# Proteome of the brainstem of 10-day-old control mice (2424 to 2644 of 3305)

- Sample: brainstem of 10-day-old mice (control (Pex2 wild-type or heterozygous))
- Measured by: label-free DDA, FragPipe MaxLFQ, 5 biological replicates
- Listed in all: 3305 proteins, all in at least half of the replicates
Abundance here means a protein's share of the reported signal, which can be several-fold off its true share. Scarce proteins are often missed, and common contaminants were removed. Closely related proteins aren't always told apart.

- Abcf2 [Q99LE6] — 34 ppm
- Wdr48 [Q8BH57] — 34 ppm
- Isca1 [Q9D924] — 34 ppm
- Sord [Q64442] — 34 ppm
- Entpd2 [O55026] — 34 ppm
- Amt [Q8CFA2] — 34 ppm
- Fbll1 [Q80WS3] — 34 ppm
- Spryd4 [Q91WK1] — 34 ppm
- Lcp1 [Q61233] — 34 ppm
- Snph [Q80U23] — 34 ppm
- Memo1 [Q91VH6] — 34 ppm
- Flnb [Q80X90] — 34 ppm
- Vps25 [Q9CQ80] — 34 ppm
- Golga3 [P55937] — 34 ppm
- Aktip [Q64362] — 33 ppm
- Stxbp5l [Q5DQR4] — 33 ppm
- Prkcd [P28867] — 33 ppm
- Aip [O08915] — 33 ppm
- Sema4d [O09126] — 33 ppm
- Trappc9 [Q3U0M1] — 33 ppm
- Vamp7 [P70280] — 33 ppm
- Mrpl4 [Q9DCU6] — 33 ppm
- Tmed4 [Q8R1V4] — 33 ppm
- Ogfr [Q99PG2] — 33 ppm
- Gfus [P23591] — 33 ppm
- Naga [Q9QWR8] — 33 ppm
- Yipf5 [Q9EQQ2] — 33 ppm
- Ube4b [Q9ES00] — 33 ppm
- Eps15 [P42567] — 33 ppm
- Mrpl40 [Q9Z2Q5] — 33 ppm
- Stoml2 [Q99JB2] — 33 ppm
- Gga1 [Q8R0H9] — 33 ppm
- Trappc4 [Q9ES56] — 33 ppm
- Ufl1 [Q8CCJ3] — 33 ppm
- Mtcl1 [Q3UHU5] — 33 ppm
- P2ry12 [Q9CPV9] — 33 ppm
- Asah1 [Q9WV54] — 33 ppm
- Aldh18a1 [Q9Z110] — 33 ppm
- Arhgef2 [Q60875] — 33 ppm
- Golga2 [Q921M4] — 33 ppm
- Mccc1 [Q99MR8] — 33 ppm
- Pmm2 [Q9Z2M7] — 33 ppm
- Gripap1 [Q8VD04] — 33 ppm
- Dhrs7b [Q99J47] — 33 ppm
- Vcam1 [P29533] — 33 ppm
- Specc1 [Q5SXY1] — 33 ppm
- Vamp4 [O70480] — 33 ppm
- Tcerg1 [Q8CGF7] — 33 ppm
- Hccs [P53702] — 33 ppm
- Igbp1 [Q61249] — 33 ppm
- Cfap20 [Q8BTU1] — 33 ppm
- Prrc1 [Q3UPH1] — 33 ppm
- Adam10 [O35598] — 33 ppm
- Afp [P02772] — 33 ppm
- Mrpl19 [Q9D338] — 33 ppm
- Prrc2c [Q3TLH4] — 33 ppm
- Fmnl2 [A2APV2] — 33 ppm
- Bscl2 [Q9Z2E9] — 32 ppm
- Mrrf [Q9D6S7] — 32 ppm
- Mecr [Q9DCS3] — 32 ppm
- Mrpl21 [Q9D1N9] — 32 ppm
- Efr3b [Q6ZQ18] — 32 ppm
- Gclc [P97494] — 32 ppm
- Nt5c3b [Q3UFY7] — 32 ppm
- Mtmr7 [Q9Z2C9] — 32 ppm
- Gss [P51855] — 32 ppm
- Timm17b [Q9Z0V7] — 32 ppm
- Adck1 [Q9D0L4] — 32 ppm
- Shtn1 [Q8K2Q9] — 32 ppm
- Vps52 [Q8C754] — 32 ppm
- Cfdp1 [O88271] — 32 ppm
- Ak5 [Q920P5] — 32 ppm
- Luc7l3 [Q5SUF2] — 32 ppm
- Pigk [Q9CXY9] — 32 ppm
- Fam171a2 [A2A699] — 32 ppm
- Tango2 [P54797] — 32 ppm
- Sec63 [Q8VHE0] — 32 ppm
- Ca4 [Q64444] — 32 ppm
- Lyrm4 [Q8K215] — 32 ppm
- Habp4 [Q9JKS5] — 32 ppm
- Stat3 [P42227] — 32 ppm
- Mrpl37 [Q921S7] — 32 ppm
- Dcun1d1 [Q9QZ73] — 32 ppm
- Sema7a [Q9QUR8] — 32 ppm
- Vps35l [Q8BWQ6] — 32 ppm
- Gmpr [Q9DCZ1] — 31 ppm
- Frmd4a [Q8BIE6] — 31 ppm
- Yif1b [Q9CX30] — 31 ppm
- Bcas3 [Q8CCN5] — 31 ppm
- Gstz1 [Q9WVL0] — 31 ppm
- Kif5a [P33175] — 31 ppm
- Ighg2b [P01867] — 31 ppm
- Iscu [Q9D7P6] — 31 ppm
- Znf326 [O88291] — 31 ppm
- Exoc7 [O35250] — 31 ppm
- Sdf2l1 [Q9ESP1] — 31 ppm
- Vac14 [Q80WQ2] — 31 ppm
- Mrps21 [P58059] — 31 ppm
- Rbfox3 [Q8BIF2] — 31 ppm
- Tspyl4 [Q8VD63] — 31 ppm
- Supt16h [Q920B9] — 31 ppm
- Ccdc22 [Q9JIG7] — 31 ppm
- Actl6a [Q9Z2N8] — 31 ppm
- Bzw2 [Q91VK1] — 31 ppm
- Vps51 [Q3UVL4] — 31 ppm
- Mrpl46 [Q9EQI8] — 31 ppm
- Bcam [Q9R069] — 31 ppm
- Mtss2 [Q6P9S0] — 31 ppm
- Flnc [Q8VHX6] — 31 ppm
- Clip1 [Q922J3] — 31 ppm
- Tjp2 [Q9Z0U1] — 31 ppm
- Gfm1 [Q8K0D5] — 31 ppm
- Mybbp1a [Q7TPV4] — 31 ppm
- Sorbs1 [Q62417] — 31 ppm
- Bltp3b [A2RSJ4] — 31 ppm
- Cit [P49025] — 31 ppm
- Slk [O54988] — 31 ppm
- Gabra3 [P26049] — 31 ppm
- Arhgef12 [Q8R4H2] — 31 ppm
- Chmp3 [Q9CQ10] — 31 ppm
- Cc2d1a [Q8K1A6] — 31 ppm
- Gabra2 [P26048] — 31 ppm
- Wdr6 [Q99ME2] — 31 ppm
- Reps1 [O54916] — 31 ppm
- Trappc1 [Q5NCF2] — 31 ppm
- Psph [Q99LS3] — 31 ppm
- Pdp1 [Q3UV70] — 31 ppm
- Kbtbd11 [Q8BNW9] — 31 ppm
- Epb41 [P48193] — 30 ppm
- Exoc3 [Q6KAR6] — 30 ppm
- Ephx2 [P34914] — 30 ppm
- Erlec1 [Q8VEH8] — 30 ppm
- Ccs [Q9WU84] — 30 ppm
- Prex1 [Q69ZK0] — 30 ppm
- Anxa7 [Q07076] — 30 ppm
- Lnpep [Q8C129] — 30 ppm
- Sdr39u1 [Q5M8N4] — 30 ppm
- Pts [Q9R1Z7] — 30 ppm
- Ap3s1 [Q9DCR2] — 30 ppm
- Ndufaf1 [Q9CWX2] — 30 ppm
- Hm13 [Q9D8V0] — 30 ppm
- Pacs2 [Q3V3Q7] — 30 ppm
- Lrrc8a [Q80WG5] — 30 ppm
- Snap29 [Q9ERB0] — 30 ppm
- Psap [Q61207] — 30 ppm
- Dhx30 [Q99PU8] — 30 ppm
- Ppp6r3 [Q922D4] — 30 ppm
- Chid1 [Q922Q9] — 30 ppm
- Mrpl20 [Q9CQL4] — 30 ppm
- Ubxn4 [Q8VCH8] — 30 ppm
- Actl6b [Q99MR0] — 30 ppm
- Iqsec3 [Q3TES0] — 30 ppm
- Rundc3a [O08576] — 30 ppm
- Rrm1 [P07742] — 30 ppm
- Gpr17 [Q6NS65] — 30 ppm
- Nav1 [Q8CH77] — 30 ppm
- Gfra2 [O08842] — 30 ppm
- Tmem63b [Q3TWI9] — 30 ppm
- Mrpl14 [Q9D1I6] — 30 ppm
- Ythdf3 [Q8BYK6] — 30 ppm
- Cbr3 [Q8K354] — 29 ppm
- Cacnb4 [Q8R0S4] — 29 ppm
- Prrc2a [Q7TSC1] — 29 ppm
- Rab30 [Q923S9] — 29 ppm
- Sart3 [Q9JLI8] — 29 ppm
- Atg9a [Q68FE2] — 29 ppm
- Ralb [Q9JIW9] — 29 ppm
- Srpra [Q9DBG7] — 29 ppm
- Spast [Q9QYY8] — 29 ppm
- Wdr82 [Q8BFQ4] — 29 ppm
- Slc25a10 [Q9QZD8] — 29 ppm
- Ptpn9 [O35239] — 29 ppm
- Mrpl23 [O35972] — 29 ppm
- Rims1 [Q99NE5] — 29 ppm
- Amer2 [Q8CCJ4] — 29 ppm
- Cops8 [Q8VBV7] — 29 ppm
- Pip4k2c [Q91XU3] — 29 ppm
- Cpd [O89001] — 29 ppm
- Ttc9b [Q9D6E4] — 29 ppm
- Vgf [Q0VGU4] — 29 ppm
- Ca8 [P28651] — 29 ppm
- Itih2 [Q61703] — 29 ppm
- Uap1 [Q91YN5] — 29 ppm
- Atl3 [Q91YH5] — 29 ppm
- Pdpk1 [Q9Z2A0] — 29 ppm
- Chmp6 [P0C0A3] — 29 ppm
- Mrpl1 [Q99N96] — 29 ppm
- Mocs2 [Q9Z223] — 29 ppm
- Carm1 [Q9WVG6] — 29 ppm
- Osbpl8 [B9EJ86] — 29 ppm
- Spag9 [Q58A65] — 29 ppm
- Cdk16 [Q04735] — 29 ppm
- Nucks1 [Q80XU3] — 29 ppm
- Atp13a1 [Q9EPE9] — 29 ppm
- Snx16 [Q8C080] — 29 ppm
- Cpq [Q9WVJ3] — 29 ppm
- Necap2 [Q9D1J1] — 29 ppm
- Cyb5a [P56395] — 29 ppm
- Cp [Q61147] — 29 ppm
- Taok2 [Q6ZQ29] — 29 ppm
- Tbl2 [Q9R099] — 29 ppm
- Mrpl58 [Q8R035] — 29 ppm
- Ndufaf3 [Q9JKL4] — 29 ppm
- Slc23a2 [Q9EPR4] — 29 ppm
- Pomgnt2 [Q8BW41] — 29 ppm
- Mia3 [Q8BI84] — 29 ppm
- Dtna [Q9D2N4] — 29 ppm
- Rab3gap1 [Q80UJ7] — 29 ppm
- Pex14 [Q9R0A0] — 29 ppm
- Msi1 [Q61474] — 29 ppm
- Efl1 [Q8C0D5] — 29 ppm
- Bag1 [Q60739] — 29 ppm
- Syt11 [Q9R0N3] — 29 ppm
- Vps11 [Q91W86] — 29 ppm
- Sh2b1 [Q91ZM2] — 28 ppm
- Pex5l [Q8C437] — 28 ppm
- Osbpl6 [Q8BXR9] — 28 ppm
- Psmg1 [Q9JK23] — 28 ppm
- Hcfc1 [Q61191] — 28 ppm
- Lgi2 [Q8K4Z0] — 28 ppm
- Seh1l [Q8R2U0] — 28 ppm